Title: Ak1 Adenylate kinase isoenzyme 1, Mus musculus (entries 1 to 192 of 384)

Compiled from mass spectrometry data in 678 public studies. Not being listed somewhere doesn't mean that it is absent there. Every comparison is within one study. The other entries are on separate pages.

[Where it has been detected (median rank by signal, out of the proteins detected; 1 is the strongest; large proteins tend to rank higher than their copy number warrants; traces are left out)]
- quadriceps muscle  rank 17 of 3100 (3 studies, 8 to 42)
- rectus femoris muscle  rank 20 of 2700 (1 study)
- sperm  rank 31 of 4200 (3 studies, 19 to 140)
- gastrocnemius muscle  rank 27 of 2300 (8 studies, middle half 19 to 34)
- soleus muscle  rank 37 of 3500 (8 studies, middle half 30 to 47)
- skeletal muscle  rank 35 of 3000 (18 studies, middle half 26 to 63)
- muscle  rank 41 of 3500 (3 studies, 40 to 53)
- extensor digitorum longus muscle  rank 41 of 3400 (2 studies, 35 to 47)
- tibialis anterior muscle  rank 34 of 1900 (4 studies, 20 to 46)
- left atrium  rank 66 of 5300 (2 studies, 57 to 75)
- triceps brachii muscle  rank 46 of 2000 (1 study)
- right atrium  rank 80 of 5500 (2 studies, 77 to 83)
- diaphragm  rank 94 of 6100 (1 study)
- plantaris muscle  rank 21 of 300 (1 study)
- olfactory bulb  rank 92 of 3600 (3 studies, 57 to 380)
- flexor digitorum brevis muscle  rank 66 of 1700 (1 study)
- midbrain  rank 120 of 5100 (1 study)
- right ventricle  rank 120 of 4800 (4 studies, 62 to 180)
- left ventricle  rank 120 of 4600 (7 studies, 37 to 150)
- heart  rank 100 of 3300 (39 studies, middle half 72 to 140)
- heart infarct border zone  rank 96 of 2900 (1 study)
- glomeruli  rank 200 of 9700 (1 study)
- C2C12 myotubes  rank 130 of 3700 (4 studies, 100 to 260)
- heart left ventricle  rank 120 of 2500 (8 studies, middle half 75 to 160)
- nucleus pulposus  rank 170 of 4300 (1 study)
- Renca cells  rank 82 of 920 (1 study)
- frontal cortex  rank 180 of 4200 (3 studies, 140 to 620)
- cardiac outflow tract  rank 220 of 6200 (1 study)
- muscle-tendon junction  rank 170 of 3400 (1 study)
- cardiomyocytes  rank 120 of 1600 (4 studies, 94 to 190)
- calvarial osteoblasts  rank 250 of 4800 (1 study)
- hypothalamus  rank 230 of 3900 (9 studies, middle half 180 to 350)
- pelvis  rank 300 of 6100 (1 study)
- pancreatic beta cells  rank 200 of 2700 (2 studies, 88 to 320)
- brainstem  rank 300 of 5000 (2 studies, 260 to 340)
- granulosa cells  rank 240 of 3200 (1 study)
- dentate gyrus granule cell layer  rank 260 of 3700 (1 study)
- testis  rank 280 of 4400 (9 studies, middle half 180 to 1300)
- cardiac endothelial cells  rank 200 of 2100 (1 study)
- striatum  rank 300 of 4700 (11 studies, middle half 240 to 650)
- skin fibroblasts  rank 330 of 5400 (1 study)
- spinal cord  rank 280 of 3300 (6 studies, 160 to 390)
- cortex  rank 250 of 2500 (5 studies, 110 to 500)
- motor cortex  rank 220 of 2100 (1 study)
- brain  rank 330 of 4400 (48 studies, middle half 240 to 470)
- peripheral nerve  rank 280 of 2900 (1 study)
- circle of Willis  rank 320 of 4000 (1 study)
- hippocampal CA pyramidal cell layer  rank 320 of 3800 (1 study)
- medial prefrontal cortex  rank 250 of 2400 (1 study)
- cultured microglia  rank 440 of 7000 (1 study)
- prefrontal cortex  rank 400 of 5600 (4 studies, 250 to 440)
- embryonic heart ventricle  rank 120 of 500 (1 study)
- hippocampus  rank 360 of 4100 (49 studies, middle half 250 to 470)
- corpus callosum  rank 400 of 5100 (2 studies, 390 to 410)
- astrocytes  rank 460 of 6800 (2 studies, 210 to 720)
- cerebral cortex  rank 370 of 4400 (16 studies, middle half 310 to 530)
- neuroblastoma tumor  rank 510 of 8200 (2 studies, 200 to 830)
- bone marrow  rank 450 of 6200 (3 studies, 130 to 680)
- hippocampal neurons  rank 490 of 7300 (2 studies, 280 to 700)
- neural retina  rank 480 of 6200 (2 studies, 370 to 590)
- aorta  rank 320 of 2800 (6 studies, 180 to 490)
- cortico-hippocampal neurons  rank 370 of 3800 (1 study)
- kidney glomerulus  rank 590 of 8800 (1 study)
- C2C12 cells  rank 500 of 6100 (2 studies, 420 to 570)
- pericytes  rank 450 of 5000 (1 study)
- sciatic nerve  rank 480 of 5500 (6 studies, 240 to 860)
- forebrain  rank 450 of 4700 (2 studies, 200 to 700)
- NCU10K cells  rank 400 of 3600 (1 study)
- microglia  rank 510 of 6000 (9 studies, middle half 280 to 750)
- muscle stem cells  rank 510 of 5900 (2 studies, 240 to 780)
- small mesenteric artery  rank 220 of 1100 (1 study)
- aortic root  rank 340 of 2400 (1 study)
- thoracic aorta  rank 460 of 4400 (2 studies, 370 to 560)
- cerebrospinal fluid  rank 300 of 1800 (5 studies, 220 to 1100)
- nucleus accumbens  rank 290 of 1700 (4 studies, 99 to 420)
- Purkinje cells  rank 360 of 2600 (1 study)
- thalamus  rank 520 of 5200 (2 studies, 350 to 690)
- pancreatic islets  rank 540 of 5700 (6 studies, 360 to 740)
- forepaw  rank 430 of 3500 (1 study)
- cortical neurons (Mus musculus with West Nile virus)  rank 510 of 4800 (1 study)
- brown adipose tissue  rank 450 of 3800 (12 studies, middle half 290 to 530)
- stomach  rank 640 of 7400 (2 studies, 590 to 680)
- tendon  rank 400 of 3000 (2 studies, 200 to 600)
- ventral tegmental area  rank 430 of 3200 (1 study)
- primary myoblasts  rank 540 of 5000 (2 studies, 200 to 880)
- somatosensory cortex  rank 120 of 250 (1 study)
- cerebellum  rank 450 of 3500 (12 studies, middle half 380 to 590)
- lung fibroblasts  rank 640 of 7100 (1 study)
- ventral mesencephalon  rank 310 of 1500 (1 study)
- glomerulus  rank 520 of 4200 (5 studies, 150 to 830)
- mixed forebrain culture  rank 480 of 3300 (1 study)
- forearm bone  rank 660 of 6400 (1 study)
- tenocytes  rank 660 of 6200 (1 study)
- retina  rank 520 of 3800 (14 studies, middle half 270 to 600)
- hippocampal graft (Homo sapiens with Mus musculus)  rank 750 of 7600 (1 study)
- medial forebrain bundle  rank 330 of 1500 (1 study)
- cortical astrocytes  rank 540 of 3900 (2 studies, 510 to 580)
- Neuro-2a cells  rank 640 of 5200 (4 studies, 400 to 880)
- pluripotent stem cells  rank 740 of 7000 (1 study)
- skeletal muscle fibers  rank 340 of 1500 (3 studies, 260 to 530)
- blood myeloid cells  rank 700 of 6000 (1 study)
- back skin  rank 550 of 3600 (1 study)
- adipose tissue  rank 750 of 6500 (1 study)
- femur  rank 570 of 3700 (2 studies, 170 to 970)
- dentate gyrus  rank 600 of 3800 (2 studies, 480 to 720)
- forebrain excitatory neurons  rank 660 of 4700 (1 study)
- inhibitory forebrain neurons  rank 600 of 3800 (1 study)
- synovial fluid  rank 430 of 2000 (1 study)
- dorsal root ganglion  rank 880 of 7900 (3 studies, 760 to 2200)
- podocytes  rank 740 of 5500 (2 studies, 500 to 980)
- middle cerebral artery  rank 330 of 1100 (1 study)
- primary neurons  rank 720 of 5000 (2 studies, 560 to 890)
- cortical neurons  rank 720 of 4900 (9 studies, middle half 610 to 860)
- lens fiber cells  rank 500 of 2300 (1 study)
- subcutaneous adipose tissue  rank 830 of 6200 (2 studies, 95 to 1600)
- blood plasma  rank 310 of 840 (5 studies, 140 to 360)
- hippocampal slice culture  rank 450 of 1800 (1 study)
- caudate putamen  rank 410 of 1500 (1 study)
- subcutaneous white adipose tissue  rank 840 of 6100 (3 studies, 430 to 1100)
- brain interstitial fluid  rank 240 of 510 (1 study)
- cochlea  rank 390 of 1300 (1 study)
- gonadal adipose tissue  rank 890 of 6400 (1 study)
- large intestine  rank 970 of 7300 (1 study)
- lung  rank 920 of 5700 (17 studies, middle half 690 to 1400)
- lymph node fibroblastic reticular cells  rank 650 of 2800 (1 study)
- CGR8 cells  rank 980 of 6000 (1 study)
- paw skin  rank 1100 of 6900 (2 studies, 600 to 1500)
- fibroblasts  rank 1100 of 6400 (2 studies, 790 to 1300)
- epididymal white adipose tissue  rank 920 of 4800 (5 studies, 410 to 1200)
- Y1 cells  rank 780 of 3400 (1 study)
- NIH-3T3 cells  rank 900 of 4300 (9 studies, middle half 660 to 930)
- periodontal ligament  rank 310 of 500 (1 study)
- superior mesenteric artery  rank 690 of 2400 (1 study)
- kidney  rank 1000 of 5100 (23 studies, middle half 900 to 1300)
- embryonic fibroblasts  rank 1000 of 5300 (24 studies, middle half 620 to 1600)
- cultured hippocampal neurons  rank 970 of 4400 (1 study)
- pancreatic ductal adenocarcinoma xenograft (Homo sapiens with Mus musculus)  rank 770 of 2800 (1 study)
- gastric epithelial cells  rank 970 of 4400 (1 study)
- GT1-7 cells  rank 900 of 3700 (1 study)
- orthotopic ovarian tumor  rank 450 of 930 (1 study)
- embryonic cerebral cortex  rank 1200 of 6200 (2 studies, 680 to 1700)
- prostate  rank 830 of 3100 (2 studies, 680 to 970)
- pancreatic epithelial cells  rank 1100 of 5400 (1 study)
- visceral adipose tissue  rank 1200 of 6300 (2 studies, 950 to 1400)
- pancreas  rank 1300 of 7000 (3 studies, 840 to 1700)
- LLC cells  rank 1200 of 5500 (1 study)
- skin  rank 810 of 2600 (3 studies, 280 to 1200)
- kidney (Mus musculus with Mouse kidney parvovirus)  rank 730 of 2100 (1 study)
- brain endothelial cells  rank 1100 of 4300 (5 studies, 750 to 2100)
- TtT/GF cells  rank 730 of 2000 (1 study)
- MIN6 cells  rank 1500 of 8300 (1 study)
- CT26 cells  rank 760 of 2100 (1 study)
- pulmonary artery smooth muscle cells  rank 780 of 2200 (1 study)
- C2C12 myoblasts  rank 710 of 1700 (1 study)
- 3T3-L1 adipocytes  rank 940 of 3000 (1 study)
- cornea  rank 550 of 1000 (2 studies, 550 to 560)
- tear fluid  rank 640 of 1300 (2 studies, 610 to 670)
- cornea (Mus musculus with Homo sapiens)  rank 510 of 830 (1 study)
- cancer-associated fibroblasts  rank 1300 of 5500 (1 study)
- spleen  rank 1600 of 8100 (7 studies, 850 to 4200)
- cortical cultures  rank 1200 of 4200 (1 study)
- aortic arch  rank 790 of 1900 (2 studies, 430 to 1200)
- NSC-34 cells  rank 1500 of 6300 (1 study)
- kidney tubules  rank 1500 of 6100 (2 studies, 1200 to 1700)
- suprachiasmatic nucleus  rank 740 of 1500 (1 study)
- iKras PDAC cells  rank 1400 of 5100 (1 study)
- hematopoietic stem cells  rank 1400 of 5100 (2 studies, 890 to 1900)
- intestinal crypts  rank 1300 of 4100 (1 study)
- cecum  rank 1300 of 4200 (1 study)
- colon  rank 1200 of 3400 (11 studies, middle half 1100 to 1400)
- cortical GFP-negative cells  rank 1300 of 3900 (2 studies, 1300 to 1400)
- alveolar type 2 cells  rank 1300 of 3700 (1 study)
- cortical projection neurons  rank 860 of 1400 (1 study)
- cortical cultures (Mus musculus with Human alphaherpesvirus 1)  rank 1500 of 4100 (1 study)
- lung tumor  rank 1700 of 5000 (2 studies, 1300 to 2000)
- embryonic stem cells  rank 1700 of 5000 (24 studies, middle half 1400 to 2200)
- round spermatids  rank 1900 of 6100 (2 studies, 760 to 3000)
- gastruloids  rank 1700 of 5000 (1 study)
- lens  rank 1400 of 3100 (2 studies, 1300 to 1400)
- kidney cortex  rank 1000 of 1700 (2 studies, 990 to 1100)
- colon (Mus musculus with Citrobacter rodentium)  rank 1700 of 4700 (1 study)
- submandibular gland  rank 1600 of 3900 (1 study)
- spinal cord neural stem cells  rank 1900 of 5400 (1 study)
- MEF cells  rank 1900 of 5100 (1 study)
- calvaria  rank 1800 of 4600 (1 study)
- abscess interface (Mus musculus with Staphylococcus aureus)  rank 1300 of 2200 (1 study)
- small intestine  rank 2100 of 6000 (2 studies, 1100 to 3200)
- saliva  rank 1400 of 2700 (1 study)
- neural progenitor cells  rank 1900 of 4600 (2 studies, 1300 to 2500)
- gonadal white adipocytes  rank 2500 of 7600 (1 study)
- B16-F10 cells  rank 2500 of 7400 (1 study)
- CLU177 cells  rank 1900 of 4100 (1 study)